# Mus musculus Kcnc3 (Voltage-gated potassium channel KCNC3)

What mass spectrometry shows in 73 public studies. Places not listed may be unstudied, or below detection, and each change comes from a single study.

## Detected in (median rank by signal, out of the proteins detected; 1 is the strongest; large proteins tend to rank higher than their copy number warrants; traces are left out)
spinal cord [#720 of 3300 (5 studies, 480 to 1500)]
cerebellum [#960 of 4500 (10 studies, middle half 590 to 1000)]
Purkinje cells [#750 of 2600 (1 study)]
cortex [#1800 of 4100 (2 studies, 880 to 2800)]
ventral tegmental area [#1700 of 3200 (1 study)]
brain [#2400 of 6000 (25 studies, middle half 1800 to 3200)]
midbrain [#2700 of 5100 (1 study)]
cerebral cortex [#3100 of 6300 (7 studies, 1300 to 5100)]
hippocampus [#3200 of 6500 (13 studies, middle half 2900 to 4000)]
striatum [#3700 of 7800 (3 studies, 3500 to 5400)]
thalamus [#4100 of 8800 (1 study)]
prefrontal cortex [#3800 of 6200 (1 study)]
brain endothelial cells [#4300 of 6400 (2 studies, 3600 to 5000)]
hypothalamus [#4800 of 7100 (2 studies)]

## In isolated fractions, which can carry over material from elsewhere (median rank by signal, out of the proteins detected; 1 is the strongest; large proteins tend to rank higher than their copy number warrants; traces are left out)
brain and spinal cord, myelin [#610 of 4400 (1 study)]
brain, membranes [#760 of 3900 (3 studies, 720 to 850)]
cerebellum, synaptic membranes [#740 of 3000 (1 study)]
hippocampus, synaptosomes [#1200 of 5000 (1 study)]

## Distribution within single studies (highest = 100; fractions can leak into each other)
cerebellum 100, hippocampus 20, cerebral cortex 7
brain 100, liver 16, kidney 13
dorsal spinal cord 100, dorsal root ganglion 5, sciatic nerve 4
cerebellum 100, tectum 33, septum 11, striatum 10, down to olfactory bulb 6

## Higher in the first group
4 weeks vs 1 week of age [brain of C57BL/6J mice]: 20-fold (n=9)

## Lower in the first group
repetitive mild closed head injury with vehicle vs naive uninjured [brain of adult male C57BL/6 mice]: 2.9-fold (n=4)

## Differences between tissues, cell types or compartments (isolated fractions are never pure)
isolated brain endothelial cells vs full brain tissue [Mus musculus]: 3.5-fold lower (n=4)
cerebellum vs hippocampus, males [Mus musculus synaptic membranes]: 11-fold higher (n=4)
cerebellum vs frontal cortex [Mus musculus]: 9.5-fold higher (n=8)
dorsal spinal cord vs dorsal root ganglia [Mus musculus]: 19-fold higher (n=6)
kidney vs brain [Mus musculus]: 7.7-fold lower (n=2)
liver vs brain [Mus musculus]: 6.2-fold lower (n=2)